# At4g23680 (Bet v I/Major latex protein domain-containing protein), Arabidopsis thaliana [AT4G23680]

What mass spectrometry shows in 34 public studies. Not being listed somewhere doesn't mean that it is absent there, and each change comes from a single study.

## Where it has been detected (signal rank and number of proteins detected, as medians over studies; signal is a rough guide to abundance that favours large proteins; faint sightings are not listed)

• seed [no. 110 of 1400 (1 study)]
• shoot [no. 380 of 6100 (2 studies, 320 to 440)]
• whole plant [no. 370 of 4900 (3 studies, 210 to 5000)]
• seedling [no. 530 of 3900 (16 studies, middle half 260 to 1400)]
• root [no. 1400 of 6600 (5 studies, 260 to 2900)]

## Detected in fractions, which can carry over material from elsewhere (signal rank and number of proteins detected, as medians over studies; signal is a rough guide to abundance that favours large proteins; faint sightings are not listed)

• seedling, heat-stable proteome [no. 49 of 650 (1 study)]
• germinating seed, heat-stable proteome [no. 75 of 490 (1 study)]
• hypocotyl, cytosol [no. 200 of 2900 (1 study)]
• cotyledon, soluble fraction [no. 190 of 1800 (1 study)]

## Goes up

• seeds of Arabidopsis thaliana Col-0; 72 h vs 48 h after imbibition: 6x (n=3)
• seedlings of Arabidopsis thaliana Col-0; gun1-101 clpc1 double mutant (20 days) vs wild type (11 days): 1.7x (n=3)
• whole seedlings of Arabidopsis thaliana Col-0 grown 3 days in the dark; 24 h white light vs 0 h (etiolated): 2.1x (n=3)
• whole seedlings of Arabidopsis thaliana Col-0 grown 3 days in the dark; 48 h white light vs 0 h (etiolated): 2x (n=3)
• whole seedlings of Arabidopsis thaliana Col-0 grown 3 days in the dark; 72 h white light vs 0 h (etiolated): 1.9x (n=3)
• whole seedlings of Arabidopsis thaliana Col-0 grown 3 days in the dark; 96 h white light vs 0 h (etiolated): 1.6x (n=3)
• seedlings of Arabidopsis thaliana Col-0; 150 mM NaCl for 2 days vs untreated, in Col-0: 3.6x (n=3)
• 12-day-old Arabidopsis thaliana seedlings; snap33-1 mutant vs wild type: 2.9x (n=3)
• 6-day-old Arabidopsis thaliana Col-0 seedlings; lincomycin vs untreated, in Col-0: 4.1x (n=3)
• 6-day-old Arabidopsis thaliana gun1-102 mutant seedlings; lincomycin vs untreated, in gun1-102 mutant: 2.7x (n=3)
• shoots of 14-day-old Arabidopsis thaliana seedlings grown on MS Gelzan plates; proUBQ10::sfGFP-MfnG (OMY-producing) vs wild type: 5.1x (n=3)
• Arabidopsis thaliana plants; nitrogen starvation vs control with nitrogen, in atg5 knockout: 1.6x (n=4)
• Arabidopsis thaliana plants; nitrogen starvation vs control with nitrogen, in atg7 knockout: 1.7x (n=4)
• Arabidopsis thaliana plants; nitrogen starvation vs control with nitrogen, in atg8 nine-gene mutant: 1.7x (n=4)

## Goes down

• roots of Arabidopsis thaliana seedlings; G. diazotrophicus PAL5 volatiles (21 days) vs no volatiles: quantified only in control (n=3)
• roots of 11-day-old Arabidopsis thaliana seedlings; 10 mM KNO3 vs 1 mM KNO3, in Col-0 wild type: 5.1x (n=4)
• roots of 11-day-old Arabidopsis thaliana seedlings; 10 mM KNO3 vs 1 mM KNO3, in nlp7 mutant: 2.5x (n=4)
• roots of 11-day-old Arabidopsis thaliana seedlings; 10 mM KNO3 vs 1 mM KNO3, in anac mutant: 2.8x (n=3)
• Arabidopsis thaliana Col-0 plants; carbon starvation vs control with carbon: 1.5x (n=4)

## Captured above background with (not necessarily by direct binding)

• anti-FLAG pull-downs from roots of Arabidopsis thaliana fei1fei2 seedlings; FLAG-tagged wild-type HSP70-1 pull-down vs untagged control: 3.7x (n=6)
• affinity purifications from Arabidopsis thaliana seedlings; PAG1 pull-down vs untagged Col-0 control, both with ATP: quantified only in PAG1 +ATP (n=3)
• streptavidin pull-downs of biotinylated proteins from Arabidopsis thaliana seedlings; Turbo-FMT pull-down vs Turbo-YFP pull-down: 6.6x (n=3)
• streptavidin pull-downs from Arabidopsis thaliana seedlings expressing RGA-TurboID vs streptavidin pull-downs from Arabidopsis thaliana seedlings expressing GFP-TurboID; RGA-TurboID pull-down vs GFP-TurboID control: 2.5x (n=3)
• streptavidin pull-downs from 7-day-old Arabidopsis thaliana seedlings expressing TurboID-Venus-ROP6 vs streptavidin pull-downs from 7-day-old Arabidopsis thaliana seedlings expressing TurboID-YFP; TurboID-ROP6 pull-down vs TurboID-YFP alone, both mock-treated: 5.2x (n=3)